# Metabolite changes in human HCT-116 colorectal cancer cells after 24 h of paclitaxel

HCT-116 is a human colorectal carcinoma cell line. These cells were treated for 24 hours with paclitaxel at a concentration reported as its IC50, and compared with untreated cells. Paclitaxel stabilises microtubules, blocking mitotic spindle dynamics and arresting dividing cells in mitosis. Small molecules were extracted from the cell pellets and measured by untargeted reversed-phase liquid chromatography–mass spectrometry in positive ion mode.

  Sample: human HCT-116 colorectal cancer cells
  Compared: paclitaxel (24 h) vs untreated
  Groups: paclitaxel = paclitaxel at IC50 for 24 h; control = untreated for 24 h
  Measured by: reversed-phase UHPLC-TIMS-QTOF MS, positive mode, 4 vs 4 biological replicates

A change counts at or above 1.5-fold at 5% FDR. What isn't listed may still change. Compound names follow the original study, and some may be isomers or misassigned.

Of 139 compounds compared, 10 were higher and 17 lower in “paclitaxel” than in “control”.

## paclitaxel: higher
metabolite	fold_change	same_direction_in
Glycerophosphocholine	9.9x	4/4
7-Methylguanine	4.3x	4/4
Glucosamine	3.7x	4/4
5'-Methylthioadenosine	3.4x	4/4
Uridine	2.9x	4/4
Leucinic acid	2.2x	4/4
Xanthine	2.1x	4/4
Uracil	2x	4/4
Xanthosine	1.7x	4/4
Glutaric acid	1.5x	4/4

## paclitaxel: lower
name	fold_change	same_direction_in
IMP	28x	2/2
UMP	13x	3/3
Ethanolamine	12x	3/3
cAMP	2.8x	4/4
GDP	1.9x	4/4
N-Acetylaspartic acid	1.8x	4/4
Adenine	1.6x	4/4
Guanosine	1.6x	4/4
Propionic acid	1.6x	4/4
Linoleic acid	1.6x	4/4
Adenosine	1.6x	4/4
Nicotinamide	1.6x	4/4
ADP	1.6x	4/4
Malic acid	1.6x	4/4
Guanine	1.6x	4/4
CAR 5:0	1.5x	4/4
Urea	1.5x	4/4

Nucleotide monophosphates such as IMP and UMP fall sharply, while uridine, uracil, xanthosine and xanthine rise, which may point to increased nucleotide breakdown; however, adenine, adenosine, guanine and guanosine fall. Glycerophosphocholine is the largest increase and ethanolamine drops, suggesting altered phospholipid turnover, and the rise in 5'-methylthioadenosine, a by-product of spermidine and spermine synthesis, points to changes in polyamine metabolism. Annotations come from untargeted measurement and should be treated as tentative.